**Prmt6 – Protein arginine N-methyltransferase 6, Mus musculus**

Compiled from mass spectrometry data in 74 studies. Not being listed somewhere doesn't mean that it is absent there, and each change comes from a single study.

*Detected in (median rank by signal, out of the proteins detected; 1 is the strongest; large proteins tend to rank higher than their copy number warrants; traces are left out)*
* immortalized macrophages; #1000 of 4900 (1 study)
* MIN6 cells; #2200 of 8300 (1 study)
* spinal cord neural stem cells; #1800 of 5400 (1 study)
* activated CD4+ T cells; #2700 of 4600 (2 studies, 2500 to 2800)
* activated splenocytes; #2800 of 5000 (1 study)
* blastocyst; #2700 of 4400 (3 studies, 2000 to 3300)
* embryonic fibroblasts; #3600 of 6900 (7 studies, 2600 to 5900)
* muscle stem cells; #3600 of 6900 (1 study)
* neuroblastoma tumor; #4000 of 8200 (2 studies, 2700 to 5400)
* BV-2 cells; #3700 of 7100 (2 studies, 3300 to 4100)
* CGR8 cells; #3500 of 6000 (1 study)
* immortalized bone marrow-derived macrophages; #3500 of 5700 (2 studies, 3000 to 4100)
* pancreatic epithelial cells; #3400 of 5400 (1 study)
* bEnd.3 cells; #3500 of 5600 (1 study)
* spermatogonia; #3700 of 5900 (2 studies, 2800 to 4600)
* RAW264.7 cells; #3800 of 6200 (1 study)
* podocytes; #4200 of 7400 (1 study)
* embryonic stem cells; #3800 of 6100 (11 studies, middle half 3200 to 4400)
* mIMCD3 cells; #3600 of 5400 (1 study)
* Ba/F3 cells; #3700 of 5300 (2 studies, 3400 to 3900)
* NIH-3T3 cells; #4200 of 6800 (1 study)
* B cells; #4400 of 7200 (2 studies, 4000 to 4700)
* Neuro-2a cells; #4400 of 7200 (2 studies, 3800 to 5000)
* MH22a cells; #4200 of 6300 (1 study)
* activated B cells; #4700 of 7800 (2 studies, 4400 to 5000)
* CD8+ T cells; #4500 of 7100 (5 studies, 2500 to 5400)
* lymph node T cells; #4500 of 7000 (1 study)
* pluripotent stem cells; #4600 of 7000 (1 study)
* cytotoxic T cells; #4500 of 6700 (2 studies, 4400 to 4600)
* B16-F10 cells; #4700 of 7400 (1 study)
* hepatoma cells; #5200 of 8600 (1 study)
* thymus; #5200 of 8000 (1 study)
* blood progenitor cells; #5300 of 8300 (1 study)
* cerebral cortex; #4900 of 7000 (1 study)
* ovary; #5500 of 7900 (1 study)
* testis; #6300 of 9600 (2 studies, 5300 to 7400)

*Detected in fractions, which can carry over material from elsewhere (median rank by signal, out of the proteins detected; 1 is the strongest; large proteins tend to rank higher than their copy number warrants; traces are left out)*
* brain microvessels, microvascular fragments; #1500 of 9100 (1 study)
* embryonic stem cells, chromatin; #2100 of 7900 (1 study)

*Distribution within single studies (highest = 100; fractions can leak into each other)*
* BV-2 cells 100, cultured microglia 16, microglia 9
* fractions of neural stem cells: cytosol 100, whole 47, nucleus 19

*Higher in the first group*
* LPS + IL-4 stimulation vs naive, in primary B cells from mouse lymph nodes, activated in culture: quantified only in LPS + IL-4 (n=3)
* LPS and IL-4 (24 h) vs naive, in CD19+ B cells sorted from lymph nodes of adult C57BL/6 mice: 1.8-fold (n=3)
* anti-CD40 (40 h) vs naive, in B cells purified from lymph nodes of adult C57BL/6 mice: 2.2-fold (n=3)
* anti-CD40 + IL-4 (40 h) vs naive, in B cells purified from lymph nodes of adult C57BL/6 mice: 3.4-fold (n=3)
* anti-IgM (40 h) vs naive, in B cells purified from lymph nodes of adult C57BL/6 mice: 3.1-fold (n=3)
* anti-IgM + anti-CD40 (40 h) vs naive, in B cells purified from lymph nodes of adult C57BL/6 mice: 3.7-fold (n=3); this study has 2 more such comparisons
* blastocyst vs full-grown oocyte, in blastocysts from C57BL/6J female x PWK/PhJ male mice, cultured in vitro from 8-cell embryos vs full-grown oocytes of C57BL/6J female mice: quantified only in Blastocyst (n=2)
* hepatocyte-specific Atg7 knockout vs control, in cytoplasmic fraction of livers from 3-month-old C57BL/6 mice: 2.8-fold
* early pachytene vs zygotene spermatocytes, in sorted male germ cells from mouse testis: quantified only in Early pachytene (n=3)
* early diplotene vs late pachytene spermatocytes, in sorted male germ cells from mouse testis: 1.6-fold (n=3)

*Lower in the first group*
* mTOR inhibitor (5 days) vs normal E4.5, in single pre-implantation mouse embryos: 1.8-fold (n=4)
* 120 h vs 0 h, in mouse embryonic stem cell-derived gastruloids: quantified only in 0 h (n=3)
* LPS (6 h) vs untreated, in immortalized mouse macrophages (wild type): 1.6-fold (n=3)
* hepatocyte Tsc1 knockout with RagA GTP vs wild type, in livers of adult female mice after 24 h fasting: 1.6-fold (n=4)
* IL-4 and IL-33 vs untreated, in cultured primary mouse mast cells: 2.1-fold (n=4)
* IgE, IL-4 and IL-33 vs untreated, in cultured primary mouse mast cells: 2.2-fold (n=4)
* tirapazamine-resistant subline (kept in 5 µM tirapazamine) vs parental line, in mouse MH22a hepatoma cells: 1.5-fold (n=3)
* round spermatids vs late diplotene spermatocytes, in sorted male germ cells from mouse testis: 2.7-fold (n=3)

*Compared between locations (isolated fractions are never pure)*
* nucleus vs whole cell input, in mouse neural stem cells: 2.5-fold lower (n=4)
* nucleus vs cytosol, in mouse neural stem cells: 5.4-fold lower (n=4)